Gnai1, Guanine nucleotide-binding protein G(i) subunit alpha-1, Rattus norvegicus

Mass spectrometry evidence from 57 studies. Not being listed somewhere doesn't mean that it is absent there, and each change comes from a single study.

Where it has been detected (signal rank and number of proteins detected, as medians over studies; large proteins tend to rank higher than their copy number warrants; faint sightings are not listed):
* cerebellum molecular layer — no. 270 of 5100 (1 study)
* cerebellar white matter — no. 300 of 4900 (1 study)
* cerebral cortex — no. 440 of 3900 (1 study)
* medial amygdala — no. 620 of 4500 (1 study)
* hippocampus — no. 630 of 4400 (9 studies, middle half 470 to 780)
* neocortex — no. 570 of 3300 (1 study)
* brain — no. 600 of 3200 (9 studies, middle half 440 to 690)
* trigeminal ganglion — no. 850 of 4800 (1 study)
* frontal cortex — no. 970 of 5800 (2 studies, 340 to 1600)
* spinal cord — no. 1100 of 6200 (3 studies, 680 to 1200)
* cardiomyocytes — no. 1400 of 5500 (1 study)
* spinal dorsal horn — no. 790 of 1700 (1 study)
* cortical neurons — no. 1100 of 3300 (2 studies, 740 to 1500)
* urine — no. 870 of 1900 (1 study)
* cochlea — no. 910 of 2000 (1 study)
* kidney — no. 1500 of 5100 (5 studies, 1200 to 2500)
* lung — no. 1600 of 5100 (3 studies, 1500 to 4800)
* nucleus accumbens — no. 1700 of 5900 (2 studies, 310 to 3100)
* medial prefrontal cortex — no. 1600 of 4500 (1 study)
* lateral septum — no. 1600 of 3800 (1 study)
* visual cortex — no. 1200 of 1900 (1 study)
* kidney tubules — no. 2200 of 5900 (1 study)
* PC12 cells — no. 1800 of 3600 (1 study)
* R28 cells — no. 2100 of 4200 (1 study)
* glomerulus — no. 2500 of 6200 (1 study)
* Sertoli cells — no. 2300 of 4400 (1 study)
* oligodendrocyte precursor cells — no. 2200 of 3400 (1 study)
* cultured neuronal cells — no. 3100 of 6300 (1 study)
* bone marrow mesenchymal stromal cells — no. 3600 of 7300 (1 study)
* testis — no. 3300 of 5600 (1 study)
* INS-1E cells — no. 4500 of 10000 (1 study)
* neurointermediate lobe of pituitary — no. 4900 of 7400 (2 studies, 4500 to 5400)

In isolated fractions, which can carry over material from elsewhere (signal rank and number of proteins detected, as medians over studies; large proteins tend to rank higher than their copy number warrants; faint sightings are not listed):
* hippocampus, synaptoneurosomes — no. 400 of 3800 (1 study)
* cultured neurons, membranes — no. 340 of 2300 (1 study)
* hippocampus, synaptosomes — no. 330 of 2100 (1 study)
* striatum, membranes — no. 420 of 2400 (1 study)
* brain, synaptic vesicles — no. 430 of 2300 (2 studies, 130 to 740)
* prefrontal cortex, synaptosomes — no. 380 of 1800 (1 study)
* frontal cortex, synaptosomes — no. 1100 of 6700 (1 study)
* INS-1E cells, nucleus — no. 1900 of 9300 (1 study)

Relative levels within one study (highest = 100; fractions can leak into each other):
* brain 100, kidney 10, lung 9, testis 3
* kidney 100, lung 76, testis 24
* fractions of INS-1E cells: nucleus 100, membranes 40, whole 22, cytoplasm 4

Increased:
* angiotumoroid (tumor cells plus microvascular fragments) vs microvascular fragment spheroid [angiotumoroids of primary rat breast tumor cells co-cultured with adipose-derived microvascular fragments in low-attachment culture vs spheroids of rat adipose-derived microvascular fragments grown in low-attachment culture]: 2.2-fold (n=4)
* Tbx18 transduction vs GFP transduction [neonatal rat ventricular myocytes in culture]: 1.6-fold (n=5)

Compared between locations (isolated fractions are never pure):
* brain vs liver [Rattus norvegicus]: quantified only in brain (n=3)
* cytoplasm vs total lysate [Rattus norvegicus INS-1E cells]: 8.3-fold lower (n=3)
* nucleus vs total lysate [Rattus norvegicus INS-1E cells]: 4.1-fold higher (n=3)
* testis vs kidney [Rattus norvegicus]: 4-fold lower (n=4)